Homo sapiens ATIC (Bifunctional purine biosynthesis protein ATIC) [P31939] (entries 1 to 258 of 1290)

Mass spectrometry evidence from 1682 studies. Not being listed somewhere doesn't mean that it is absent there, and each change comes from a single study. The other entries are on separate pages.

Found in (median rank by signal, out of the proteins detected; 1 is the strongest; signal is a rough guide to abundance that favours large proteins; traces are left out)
• mammary xenograft tumor (Homo sapiens with Mus musculus)  #57 of 8100 (1 study)
• ACH-3P cells  #35 of 2600 (1 study)
• OCI-Ly1 cells  #71 of 7900 (1 study)
• COR-L24 cells  #74 of 8500 (1 study)
• NT2-D1 cells  #66 of 4800 (1 study)
• HepAD38 cells  #64 of 4400 (1 study)
• SaOS-2 cells  #73 of 5400 (2 studies, 63 to 83)
• SD-1 cells  #77 of 5700 (1 study)
• JJN-3 cells  #95 of 8400 (1 study)
• JeKo-1 cells  #77 of 5500 (1 study)
• skeletal muscle myotubes  #64 of 3400 (2 studies, 62 to 67)
• renal proximal tubular epithelial cells (Homo sapiens with BK polyomavirus)  #100 of 7500 (1 study)
• MCF7 and T47D cells  #100 of 7400 (1 study)
• renal proximal tubular epithelial cells  #100 of 7500 (1 study)
• UPMM2 cells  #68 of 3000 (1 study)
• Caco-2 cells (Homo sapiens with Severe acute respiratory syndrome coronavirus 2)  #89 of 5100 (4 studies, 51 to 180)
• UMRC-2 cells  #62 of 2400 (1 study)
• SW1990 cells  #110 of 7000 (1 study)
• bladder cancer cell lines  #92 of 4900 (1 study)
• OCI cells  #72 of 2900 (1 study)
• placenta barrier model  #110 of 7000 (1 study)
• AsPC-1 cells  #86 of 4000 (3 studies, 84 to 130)
• UPMM3 cells  #79 of 3200 (1 study)
• WM239A cells  #120 of 7200 (1 study)
• HMy2.C1R cells  #130 of 7700 (1 study)
• SIG-M5 cells  #110 of 5800 (1 study)
• B-ALL cells  #64 of 1800 (1 study)
• T2 cells  #110 of 4700 (1 study)
• A673 cells  #120 of 5900 (2 studies, 88 to 150)
• SW1463 cells  #150 of 8600 (1 study)
• HEL92.1.7 cells  #120 of 5800 (1 study)
• WM-266-4 cells  #81 of 2500 (1 study)
• RS4;11 cells  #120 of 5800 (1 study)
• SET-2 cells  #130 of 5900 (1 study)
• cancer cell lines  #140 of 6900 (2 studies)
• urothelial tumor cells  #100 of 3700 (1 study)
• naive pluripotent stem cells  #110 of 4300 (1 study)
• Panc 10.05 cells  #130 of 5500 (1 study)
• embryoid bodies  #140 of 7200 (1 study)
• SCC13 cells  #110 of 4400 (1 study)
• lymphoblastoid cells  #100 of 3600 (2 studies, 95 to 110)
• LS180 cells  #180 of 11000 (1 study)
• urothelial cells (Homo sapiens with BK polyomavirus)  #150 of 7500 (1 study)
• patient-derived tumoroids  #140 of 6600 (1 study)
• MOLT-4 cells  #130 of 5600 (2 studies, 87 to 170)
• iPS cells  #100 of 3400 (5 studies, 89 to 260)
• urothelial cells  #150 of 7500 (1 study)
• retinal pigment epithelium  #150 of 7100 (1 study)
• Patu-T cells  #93 of 2800 (1 study)
• intervertebral disc  #66 of 1400 (1 study)
• PSN1 cells  #170 of 8900 (1 study)
• A549-hACE2 cells (Homo sapiens with Severe acute respiratory syndrome coronavirus 2)  #150 of 6700 (1 study)
• stem cell-derived cerebral organoids  #140 of 5600 (1 study)
• HCCLM3 cells  #140 of 5800 (1 study)
• A549-hACE2 cells  #150 of 6700 (1 study)
• induced pluripotent stem cells  #160 of 7000 (20 studies, middle half 77 to 220)
• NALM-6 cells  #170 of 8100 (1 study)
• SKM-1 cells  #150 of 6000 (1 study)
• 1321N1 cells  #200 of 11000 (1 study)
• LS1034 cells  #170 of 7900 (1 study)
• GP2d cells  #150 of 6200 (1 study)
• KG-1a cells  #150 of 6000 (1 study)
• giant cell tumor of bone cells  #160 of 7000 (1 study)
• myospheres  #98 of 2500 (1 study)
• CHME3 cells  #120 of 3800 (1 study)
• NCI-H929 cells  #180 of 8500 (1 study)
• NCI-H838 cells  #110 of 3100 (1 study)
• LOUCY cells  #120 of 3600 (1 study)
• Ewing sarcoma xenograft tumors (Homo sapiens with Mus musculus)  #150 of 5600 (1 study)
• KG-1 cells  #160 of 6000 (1 study)
• cultured breast cell line  #170 of 6900 (1 study)
• ABC-1 cells  #120 of 3300 (1 study)
• LN-229 cells  #110 of 2900 (1 study)
• trophoblast stem cells  #150 of 5200 (2 studies, 100 to 200)
• SW1710 cells  #100 of 2500 (1 study)
• 143B cells  #140 of 4500 (1 study)
• SNU-C5 cells (Homo sapiens with Escherichia coli)  #200 of 9100 (1 study)
• memory T cells  #160 of 5500 (1 study)
• KBM-7 cells  #180 of 7500 (1 study)
• PEER cells  #120 of 3400 (1 study)
• iPSC-derived myoblasts  #160 of 5700 (1 study)
• cultured cancer cells  #200 of 8300 (1 study)
• naive T cells  #160 of 5400 (1 study)
• ovarian clear cell carcinoma cells  #170 of 6100 (1 study)
• Jurkat cells  #160 of 5600 (19 studies, middle half 110 to 260)
• CCRF-CEM cells  #130 of 3600 (1 study)
• iPSC-derived cardiac cells  #180 of 6800 (1 study)
• PL45 cells  #110 of 2500 (1 study)
• HPB-ALL cells  #120 of 3200 (1 study)
• TEX cells  #180 of 6800 (1 study)
• Panc-1 cells  #170 of 5600 (8 studies, middle half 130 to 240)
• UPMD2 cells  #120 of 3200 (1 study)
• lymphoma cell lines  #210 of 9100 (1 study)
• SW480 and SW620 cells  #140 of 3700 (1 study)
• Caco-2 cells  #150 of 4500 (7 studies, 81 to 270)
• C1R cells  #110 of 2200 (1 study)
• SNU-C5 cells  #200 of 8000 (1 study)
• HUVEC-CS cells  #170 of 5900 (1 study)
• SCaBER cells  #170 of 5400 (1 study)
• colorectal cancer organoids  #150 of 4600 (4 studies, 78 to 270)
• MD55A3 cells  #200 of 7700 (1 study)
• KARPAS-45 cells  #130 of 3400 (1 study)
• A549 cells (Homo sapiens with Human adenovirus C serotype 5)  #170 of 5600 (1 study)
• RC-K8 cells  #210 of 7800 (1 study)
• Hep3B2.1-7 cells  #190 of 6600 (1 study)
• MOLT-16 cells  #140 of 3400 (1 study)
• ChiPS4 cells  #150 of 3900 (1 study)
• low-grade serous ovarian cancer cells  #140 of 3400 (1 study)
• SK-MEL-28 cells  #200 of 7000 (2 studies, 130 to 270)
• mesenchymal stem cells  #190 of 6300 (3 studies, 150 to 310)
• CD34+ hematopoietic stem/progenitor cells  #200 of 7000 (1 study)
• embryonic stem cells  #200 of 7100 (6 studies, 140 to 520)
• LM2 cells  #210 of 7400 (1 study)
• PLB-985 cells  #180 of 5900 (1 study)
• Flp-In 293 cells  #210 of 7700 (1 study)
• SKOV3-IP1 cells  #190 of 6300 (1 study)
• OECM-1 cells  #200 of 6700 (1 study)
• N/TERT keratinocytes  #170 of 4700 (1 study)
• cervical squamous cell carcinoma cells  #200 of 6300 (1 study)
• 2102Ep cells  #140 of 3200 (1 study)
• HL-60 cells  #170 of 4600 (6 studies, 87 to 1200)
• ML-2 cells  #190 of 5800 (1 study)
• HFFF-TERT fibroblasts (Homo sapiens with human cytomegalovirus)  #190 of 5800 (1 study)
• MCF7 cells  #160 of 4100 (38 studies, middle half 95 to 240)
• fibroblasts (Homo sapiens with human cytomegalovirus)  #210 of 6600 (1 study)
• NB4 cells  #180 of 4900 (2 studies, 140 to 220)
• KMS-34 cells  #170 of 4700 (1 study)
• RD cells (Homo sapiens with Enterovirus A71)  #130 of 2600 (1 study)
• intestinal epithelial cell monolayers  #190 of 5500 (1 study)
• A549 cells (Homo sapiens with Influenza B virus)  #190 of 5300 (1 study)
• HFFF-TERT fibroblasts  #210 of 6900 (2 studies, 120 to 300)
• kidney tubular epithelial cells  #250 of 9200 (1 study)
• KM12C cells  #210 of 6800 (1 study)
• OCI-AML2 cells  #190 of 5200 (2 studies, 140 to 240)
• HEK293T cells (Homo sapiens with Severe acute respiratory syndrome coronavirus 2)  #190 of 5200 (1 study)
• Capan-2 cells  #130 of 2400 (3 studies, 110 to 280)
• dental pulp stem cells  #170 of 4400 (1 study)
• MEL202 R625G-DEG cells  #230 of 7900 (1 study)
• TT cells  #240 of 8100 (1 study)
• RD cells  #230 of 7700 (2 studies, 220 to 240)
• MIA PaCa-2 cells  #190 of 5100 (13 studies, middle half 140 to 300)
• RKO cells  #190 of 5200 (9 studies, middle half 180 to 300)
• DLD-1 cells  #160 of 3800 (9 studies, middle half 140 to 260)
• HPAF-II cells  #140 of 2700 (3 studies, 110 to 310)
• HepG2 cells  #200 of 5800 (21 studies, middle half 130 to 230)
• EOL-1 cells  #210 of 5900 (1 study)
• conventional CD4+ T cells  #150 of 3000 (1 study)
• regulatory T cells  #150 of 3100 (1 study)
• 293T cells (Homo sapiens with Severe acute respiratory syndrome coronavirus 2)  #240 of 7600 (1 study)
• osteosarcoma cells  #230 of 7100 (1 study)
• A549 cells (Homo sapiens with Simian adenovirus Y25 with Severe acute respiratory syndrome coronavirus 2)  #220 of 6400 (1 study)
• H9 embryonic stem cells  #180 of 4600 (1 study)
• LNCaP cells  #190 of 5000 (8 studies, middle half 140 to 220)
• SW620 cells  #190 of 5000 (6 studies, 150 to 400)
• trophectoderm-like cells  #260 of 8600 (1 study)
• HFFF-TERT fibroblasts (Homo sapiens with Vaccinia virus)  #230 of 6900 (2 studies, 130 to 330)
• OV81.2 cells  #230 of 7200 (1 study)
• iris  #150 of 2800 (1 study)
• CD4+CCR6+ T cells  #200 of 5000 (1 study)
• tumor pericytes  #210 of 5600 (1 study)
• HPAC cells  #140 of 2400 (3 studies, 90 to 140)
• A549 cells  #220 of 6200 (33 studies, middle half 140 to 290)
• enteroids  #220 of 6300 (1 study)
• ACHN cells  #160 of 3400 (1 study)
• H1299 cells  #240 of 7300 (3 studies, 230 to 350)
• ALL-SIL cells  #160 of 3300 (1 study)
• A549 cells (Homo sapiens with Influenza A virus)  #240 of 7100 (4 studies, 110 to 760)
• hESC-derived organoids  #240 of 7200 (1 study)
• triple-negative breast cancer cells  #140 of 2300 (1 study)
• A2780 cells  #230 of 6100 (4 studies, 58 to 420)
• MKL-1 cells (Homo sapiens with Merkel cell polyomavirus)  #180 of 3900 (1 study)
• NCI-H1568 cells  #250 of 7200 (1 study)
• OCI-AML5 cells  #230 of 5900 (1 study)
• chronic lymphocytic leukemia cells  #180 of 3800 (3 studies, 110 to 450)
• 293T cells  #220 of 5400 (2 studies, 190 to 240)
• DKFZ-BT40 cells  #220 of 5600 (1 study)
• SUIT-2.028 cells  #120 of 1700 (1 study)
• SK-N-SH cells (Homo sapiens with Severe acute respiratory syndrome coronavirus 2)  #200 of 4600 (1 study)
• SW480 cells  #240 of 6500 (9 studies, middle half 190 to 290)
• Huh7 cells (Homo sapiens with Severe acute respiratory syndrome coronavirus 2)  #230 of 5900 (2 studies, 100 to 360)
• MM6 cells  #230 of 5900 (1 study)
• BJ-5ta cells  #240 of 6400 (1 study)
• OE33 cells  #200 of 4600 (2 studies, 180 to 230)
• SeAx cells  #180 of 3500 (1 study)
• NCH82 cells  #150 of 2600 (1 study)
• Ramos cells  #200 of 4500 (5 studies, 95 to 310)
• cholangiocytes  #260 of 7500 (1 study)
• LUHMES cells  #210 of 4700 (2 studies, 150 to 260)
• urothelial tumoroids  #190 of 3800 (1 study)
• HEK293T cells  #210 of 4900 (49 studies, middle half 170 to 300)
• Expi293F cells  #180 of 3400 (1 study)
• Calu-3 cells (Homo sapiens with Severe acute respiratory syndrome coronavirus 2)  #260 of 7400 (4 studies, 220 to 330)
• UT-7 cells  #240 of 5900 (1 study)
• LNCaP AI cells  #250 of 6700 (1 study)
• mesangial cells  #250 of 6800 (1 study)
• HPDE cells  #160 of 2500 (1 study)
• hTERT RPE-1 cells  #260 of 7100 (3 studies, 220 to 310)
• NT2 cells  #240 of 6100 (2 studies, 200 to 290)
• iPSC-derived cardiomyocyte differentiation culture  #210 of 4400 (1 study)
• ovarian tumor  #270 of 7300 (3 studies, 260 to 520)
• SW48 cells  #180 of 3400 (1 study)
• Ewing sarcoma cells  #270 of 7300 (1 study)
• PC-3 cells  #240 of 5800 (10 studies, middle half 210 to 310)
• OCI-AML3 cells  #210 of 4300 (3 studies, 180 to 390)
• LP-1 cells  #290 of 8100 (1 study)
• choroid plexus organoids  #250 of 6300 (1 study)
• A549 cells (Homo sapiens with Severe acute respiratory syndrome coronavirus 2)  #200 of 4100 (4 studies, 110 to 370)
• NCM460 cells  #120 of 1300 (1 study)
• GSC456 glioblastoma stem cells  #270 of 7000 (1 study)
• SK-MEL-2 cells  #260 of 6600 (1 study)
• SK-MEL-147 cells  #290 of 8000 (1 study)
• AML cells  #250 of 5800 (4 studies, 140 to 1500)
• UM-UC-3 cells  #210 of 4100 (2 studies, 57 to 360)
• EGI-1 cells  #250 of 5800 (1 study)
• differentiated neural progenitor cells  #250 of 5900 (1 study)
• MDA-MB-231-LM2 cells  #240 of 5600 (1 study)
• HCC38 cells  #100 of 960 (1 study)
• A1847 cells  #220 of 4400 (1 study)
• medulloblastoma  #290 of 7700 (2 studies, 220 to 360)
• LNCaP-abl cells  #140 of 1900 (1 study)
• CD3+ T cells  #180 of 3100 (1 study)
• QBI-293 cells  #280 of 7000 (1 study)
• SK-N-BE(2) cells  #270 of 6600 (2 studies, 240 to 300)
• MM.1S cells  #250 of 5600 (8 studies, middle half 200 to 280)
• Huh1 cells  #260 of 5900 (2 studies, 180 to 330)
• Mono-Mac-6 cells  #260 of 6000 (1 study)
• SK-N-BE(2) cells (Homo sapiens with Human alphaherpesvirus 3)  #250 of 5600 (1 study)
• SNU-423 cells  #280 of 6600 (1 study)
• BT40 cells  #230 of 4600 (1 study)
• reticulocytes  #120 of 1200 (1 study)
• HAP1 cells  #290 of 7000 (12 studies, middle half 250 to 410)
• HPNE cells  #240 of 4900 (1 study)
• KM12SM cells  #280 of 6700 (1 study)
• lentoid bodies  #320 of 8700 (1 study)
• MRC-5 cells (Homo sapiens with Simian adenovirus Y25 with Severe acute respiratory syndrome coronavirus 2)  #260 of 5900 (1 study)
• H292 cells  #140 of 1700 (1 study)
• ES-2 cells  #240 of 4800 (1 study)
• iPSC-derived neuronal cells  #300 of 7600 (1 study)
• DAOY cells  #270 of 5900 (2 studies, 200 to 330)
• Tig120 fibroblasts  #200 of 3500 (1 study)
• thymus  #190 of 3100 (1 study)
• synovial fibroblasts  #270 of 6000 (1 study)
• low-grade serous ovarian carcinoma cell lines  #260 of 5500 (1 study)
• CFPAC-1 cells  #160 of 2200 (2 studies, 160 to 170)
• LM3 cells  #260 of 5300 (1 study)
• gastric cancer cell lines  #310 of 7500 (1 study)
• U1 cells (Homo sapiens with Human immunodeficiency virus 1)  #280 of 6400 (1 study)
• NCI-H292 cells  #160 of 2000 (1 study)
• T47D cells  #230 of 4300 (8 studies, middle half 120 to 310)
• Hs 766T cells  #170 of 2400 (2 studies, 170 to 180)
• HCT116 cells  #260 of 5100 (34 studies, middle half 200 to 350)
• MO3.13 cells  #150 of 1800 (4 studies, 86 to 260)
• HK-2 cells (Homo sapiens with Severe acute respiratory syndrome coronavirus 2)  #240 of 4300 (1 study)
• K029A cells  #290 of 6600 (1 study)
• induced regulatory T cells  #210 of 3500 (1 study)
• peripheral blood leukocytes  #230 of 4100 (1 study)
• SU.86.86 cells  #320 of 7900 (1 study)
• activated CD4+ T cells  #210 of 3400 (1 study)